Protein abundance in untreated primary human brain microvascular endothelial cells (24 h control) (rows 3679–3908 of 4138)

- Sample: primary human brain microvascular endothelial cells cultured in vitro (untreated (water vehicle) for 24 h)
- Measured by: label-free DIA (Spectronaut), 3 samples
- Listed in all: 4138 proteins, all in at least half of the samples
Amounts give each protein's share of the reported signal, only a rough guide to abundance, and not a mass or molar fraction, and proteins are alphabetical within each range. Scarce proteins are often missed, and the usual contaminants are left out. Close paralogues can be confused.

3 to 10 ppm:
- Alpha- and gamma-adaptin-binding protein p34 (AAGAB)
- ATP-binding cassette sub-family B member 10, mitochondrial (ABCB10)
- Actin-binding LIM protein 3 (ABLIM3)
- Adenosine deaminase (ADA)
- AF4/FMR2 family member 4 (AFF4)
- ATPase family gene 2 protein homolog B (AFG2B)
- Arf-GAP with GTPase, ANK repeat and PH domain-containing protein 3 (AGAP3)
- Dol-P-Man:Man(5)GlcNAc(2)-PP-Dol alpha-1,3-mannosyltransferase (ALG3)
- N-acetylglucosamine-6-phosphate deacetylase (AMDHD2)
- Anaphase-promoting complex subunit 5 (ANAPC5)
- AT-rich interactive domain-containing protein 1A (ARID1A)
- Acid ceramidase (ASAH1)
- Autophagy-related protein 9A (ATG9A)
- Phospholipid-transporting ATPase IG (ATP11C)
- Plasma membrane calcium-transporting ATPase 1 (ATP2B1)
- Probable phospholipid-transporting ATPase IIA (ATP9A)
- Galactosylgalactosylxylosylprotein 3-beta-glucuronosyltransferase 3 (B3GAT3)
- Biogenesis of lysosome-related organelles complex 1 subunit 3 (BLOC1S3)
- BLOC-1-related complex subunit 6 (BORCS6)
- TATA-binding protein-associated factor 172 (BTAF1)
- UPF0449 protein C19orf25 (C19orf25)
- Caspase-8 (CASP8)
- Mitochondrial potassium channel (CCDC51)
- Complement decay-accelerating factor (CD55)
- Cyclin-dependent kinase inhibitor 2A (CDKN2A)
- Centrosomal protein of 41 kDa (CEP41)
- Choline/ethanolamine kinase (CHKB)
- Charged multivesicular body protein 7 (CHMP7)
- Chondroitin sulfate glucuronyltransferase (CHPF2)
- Chromatin target of PRMT1 protein (CHTOP)
- Protein Churchill (CHURC1)
- Citron Rho-interacting kinase (CIT)
- CCR4-NOT transcription complex subunit 11 (CNOT11)
- Conserved oligomeric Golgi complex subunit 1 (COG1)
- Coilin (COIL)
- Collagen alpha-1(VIII) chain (COL8A1)
- COMM domain-containing protein 4 (COMMD4)
- Cleavage and polyadenylation specificity factor subunit 4 (CPSF4)
- CREB-binding protein (CREBBP)
- Protein disulfide isomerase CRELD2 (CRELD2)
- CTD nuclear envelope phosphatase 1 (CTDNEP1)
- Cytochrome P450 20A1 (CYP20A1)
- Dynactin subunit 5 (DCTN5)
- ATP-dependent RNA helicase DDX51 (DDX51)
- DnaJ homolog subfamily C member 5 (DNAJC5)
- Zinc finger protein ubi-d4 (DPF2)
- E3 ubiquitin-protein ligase DTX3L (DTX3L)
- Eukaryotic translation initiation factor 4E-binding protein 1 (EIF4EBP1)
- BRCA2-interacting transcriptional repressor EMSY (EMSY)
- Endoplasmic reticulum metallopeptidase 1 (ERMP1)
- Exostosin-like 3 (EXTL3)
- Protein FAM136A (FAM136A)
- Glycosaminoglycan xylosylkinase (FAM20B)
- FERM, ARHGEF and pleckstrin domain-containing protein 1 (FARP1)
- Fibrillin-1 (FBN1)
- tRNA (cytidine(32)/guanosine(34)-2'-O)-methyltransferase (FTSJ1)
- Glutamate--cysteine ligase catalytic subunit (GCLC)
- Glycerophosphodiester phosphodiesterase 1 (GDE1)
- Ribosome-releasing factor 2, mitochondrial (GFM2)
- ADP-ribosylation factor-binding protein GGA1 (GGA1)
- Growth hormone-inducible transmembrane protein (GHITM)
- DNA replication complex GINS protein PSF3 (GINS3)
- Guanine nucleotide-binding protein G(I)/G(S)/G(O) subunit gamma-10 (GNG10/DNAJC25)
- Golgin subfamily A member 7 (GOLGA7)
- EKC/KEOPS complex subunit GON7 (GON7)
- Integral membrane protein GPR180 (GPR180)
- G protein-coupled receptor kinase 5 (GRK5)
- GSK3B-interacting protein (GSKIP)
- General transcription factor IIE subunit 1 (GTF2E1)
- General transcription factor IIH subunit 3 (GTF2H3)
- General transcription factor 3C polypeptide 3 (GTF3C3)
- Putative GTP-binding protein 6 (GTPBP6)
- Heparanase (HPSE)
- 3-keto-steroid reductase/17-beta-hydroxysteroid dehydrogenase 7 (HSD17B7)
- Heat shock 70 kDa protein 12A (HSPA12A)
- Integrator complex subunit 5 (INTS5)
- Insulin receptor substrate 2 (IRS2)
- BTB/POZ domain-containing protein KCTD21 (KCTD21/KCTD1)
- Vascular endothelial growth factor receptor 2 (KDR)
- 3-ketodihydrosphingosine reductase (KDSR)
- Kelch-like ECH-associated protein 1 (KEAP1)
- Kinesin-like protein KIF1C (KIF1C)
- Lysocardiolipin acyltransferase 1 (LCLAT1)
- Galectin-9 (LGALS9)
- Lysophospholipid acyltransferase 5 (LPCAT3)
- Low-density lipoprotein receptor-related protein 10 (LRP10)
- Leucine-rich repeat-containing protein 7 (LRRC7)
- Germinal-center associated nuclear protein (MCM3AP)
- Myocyte-specific enhancer factor 2D (MEF2D)
- Lactadherin (MFGE8)
- [F-actin]-monooxygenase MICAL2 (MICAL2)
- Multiple myeloma tumor-associated protein 2 (MMTAG2)
- 55 kDa erythrocyte membrane protein (MPP1)
- Small ribosomal subunit protein uS15m (MRPS15)
- Small ribosomal subunit protein mS35 (MRPS35)
- Methylsterol monooxygenase 1 (MSMO1)
- NADH-ubiquinone oxidoreductase chain 5 (MT-ND5)
- Myotubularin-related protein 10 (MTMR10)
- Myotubularin-related protein 12 (MTMR12)
- Multivesicular body subunit 12A (MVB12A)
- N-acetylglucosamine-1-phosphodiester alpha-N-acetylglucosaminidase (NAGPA)
- Protein NDRG4 (NDRG4)
- Nexilin (NEXN)
- Peptide-N(4)-(N-acetyl-beta-glucosaminyl)asparagine amidase (NGLY1)
- MKI67 FHA domain-interacting nucleolar phosphoprotein (NIFK)
- Nischarin (NISCH)
- N-myc-interactor (NMI)
- OTU domain-containing protein 4 (OTUD4)
- P2X purinoceptor 4 (P2RX4)
- Paladin (PALD1)
- Beta-parvin (PARVB)
- [Pyruvate dehydrogenase (acetyl-transferring)] kinase isozyme 3, mitochondrial (PDK3)
- Phosphatidylinositol 3-kinase regulatory subunit alpha (PIK3R1)
- Plexin-B2 (PLXNB2)
- Pogo transposable element with ZNF domain (POGZ)
- DNA polymerase alpha subunit B (POLA2)
- Peptidyl-prolyl cis-trans isomerase F, mitochondrial (PPIF)
- Peptidyl-prolyl cis-trans isomerase-like 3 (PPIL3)
- Protein phosphatase 1B (PPM1B)
- Protein phosphatase inhibitor 2 (PPP1R2/PPP1R2B)
- Serine/threonine-protein phosphatase 2A 56 kDa regulatory subunit gamma isoform (PPP2R5C)
- Serine/threonine-protein phosphatase 6 regulatory subunit 2 (PPP6R2)
- 5'-AMP-activated protein kinase subunit gamma-2 (PRKAG2)
- Protein kinase C iota type (PRKCI)
- Serine/threonine-protein kinase PRP4 homolog (PRP4K)
- Serine protease 23 (PRSS23)
- Tyrosine-protein phosphatase non-receptor type 14 (PTPN14)
- Receptor-type tyrosine-protein phosphatase alpha (PTPRA)
- Pyrroline-5-carboxylate reductase 3 (PYCR3)
- Transcriptional regulator QRICH1 (QRICH1)
- Ras-related protein Rab-34 (RAB34)
- Ras-related protein Rab-3D (RAB3D)
- Ran guanine nucleotide release factor (RANGRF)
- Ras GTPase-activating protein 3 (RASA3)
- Reticulophagy regulator 2 (RETREG2)
- MHC class II regulatory factor RFX1 (RFX1/RFX2/RFX3)
- Rhomboid domain-containing protein 2 (RHBDD2)
- RAD50-interacting protein 1 (RINT1)
- Receptor-interacting serine/threonine-protein kinase 1 (RIPK1)
- Required for meiotic nuclear division protein 1 homolog (RMND1)
- Ribonuclease H2 subunit A (RNASEH2A)
- E3 ubiquitin-protein ligase RNF170 (RNF170)
- E3 ubiquitin-protein ligase RNF31 (RNF31)
- RING-box protein 2 (RNF7)
- Ribosome production factor 2 homolog (RPF2)
- RWD domain-containing protein 1 (RWDD1)
- Protein SAAL1 (SAAL1)
- Serine dehydratase-like (SDSL)
- Serine incorporator 1 (SERINC1)
- Paired amphipathic helix protein Sin3a (SIN3A)
- NAD-dependent protein deacetylase sirtuin-2 (SIRT2)
- NAD-dependent protein deacylase sirtuin-5, mitochondrial (SIRT5)
- Solute carrier family 2, facilitated glucose transporter member 3 (SLC2A3/SLC2A14)
- Metal cation symporter ZIP14 (SLC39A14)
- SWI/SNF-related matrix-associated actin-dependent regulator of chromatin subfamily A member 1 (SMARCA1)
- Nonsense-mediated mRNA decay factor SMG9 (SMG9)
- Histone-lysine N-methyltransferase SMYD3 (SMYD3)
- Sorting nexin-15 (SNX15)
- Mitochondrial inner membrane m-AAA protease component paraplegin (SPG7)
- Testican-1 (SPOCK1)
- Signal peptide peptidase-like 2A (SPPL2A)
- Serine/threonine-protein kinase 25 (STK25)
- Serine/threonine-protein kinase 38-like (STK38L)
- Synapse-associated protein 1 (SYAP1)
- TBC1 domain family member 10B (TBC1D10B)
- TBC1 domain family member 17 (TBC1D17)
- TBC1 domain family member 24 (TBC1D24)
- TATA box-binding protein-like 1 (TBPL1)
- Transcription factor E2-alpha (TCF3)
- Tyrosyl-DNA phosphodiesterase 1 (TDP1)
- THO complex subunit 7 (THOC7)
- tRNA (guanine(6)-N(2))-methyltransferase THUMP3 (THUMPD3)
- Metalloproteinase inhibitor 2 (TIMP2)
- Transmembrane protein with metallophosphoesterase domain (TMPPE)
- Target of EGR1 protein 1 (TOE1)
- TOM1-like protein 2 (TOM1L2)
- Mitochondrial import receptor subunit TOM20 homolog (TOMM20)
- E3 ubiquitin-protein ligase TRAF7 (TRAF7)
- Transformation/transcription domain-associated protein (TRRAP)
- Tetraspanin-15 (TSPAN15)
- Tetraspanin-6 (TSPAN6)
- Testis-specific Y-encoded-like protein 5 (TSPYL5)
- TELO2-interacting protein 1 homolog (TTI1)
- Ubiquitin-conjugating enzyme E2 E2 (UBE2E2)
- Ubiquitin-like protein 7 (UBL7)
- E3 ubiquitin-protein ligase UBR1 (UBR1)
- E3 ubiquitin-protein ligase UHRF1 (UHRF1)
- Ubiquinol-cytochrome c reductase complex assembly factor 1 (UQCC1)
- Guanine nucleotide exchange factor VAV2 (VAV2)
- Intermembrane lipid transfer protein VPS13A (VPS13A)
- Vacuolar protein sorting-associated protein 37B (VPS37B)
- Syndetin (VPS50)
- Serine/threonine-protein kinase VRK2 (VRK2)
- Wings apart-like protein homolog (WAPL)
- WD repeat-containing protein 48 (WDR48)
- Zinc finger CCCH domain-containing protein 7A (ZC3H7A)
- Zinc finger protein 292 (ZNF292)

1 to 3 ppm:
- ATP-binding cassette sub-family D member 1 (ABCD1)
- 2-oxoisovalerate dehydrogenase subunit beta, mitochondrial (BCKDHB)
- 18S rRNA (guanine-N(7))-methyltransferase (BUD23)
- Pre-mRNA-processing factor 17 (CDC40)
- Cytochrome c oxidase subunit 7A2-like, mitochondrial (COX7A2L)
- Dynein light chain Tctex-type 3 (DYNLT3)
- FAD-dependent oxidoreductase domain-containing protein 1 (FOXRED1)
- Tissue alpha-L-fucosidase (FUCA1)
- Guanylate-binding protein 2 (GBP2)
- Maleylacetoacetate isomerase (GSTZ1)
- Kelch-like protein 4 (KLHL4)
- Leucine-rich repeat and calponin homology domain-containing protein 1 (LRCH1)
- Colorectal mutant cancer protein (MCC)
- Midkine (MDK)
- Menin (MEN1)
- Phosphatidylinositol-3-phosphate phosphatase MTMR1 (MTMR1)
- Nucleoporin NDC1 (NDC1)
- NmrA-like family domain-containing protein 1 (NMRAL1)
- Nuclear receptor-binding factor 2 (NRBF2)
- Phosphatidylinositol 3-kinase regulatory subunit beta (PIK3R2)
- Serine/threonine-protein phosphatase 4 regulatory subunit 2 (PPP4R2)
- Queuosine 5'-phosphate N-glycosylase/hydrolase (QNG1)
- Ras-related protein Rab-12 (RAB12)
- RAF proto-oncogene serine/threonine-protein kinase (RAF1)
- Myotubularin-related protein 5 (SBF1)
- Selenoprotein S (SELENOS)
- Sphingosine-1-phosphate lyase 1 (SGPL1)
- Acetyl-coenzyme A transporter 1 (SLC33A1)
- Syntaxin-16 (STX16)
- Syntaxin-3 (STX3)
- Transcription elongation factor A protein-like 4 (TCEAL4)
- Three-prime repair exonuclease 1 (TREX1)
- Tetratricopeptide repeat protein 28 (TTC28)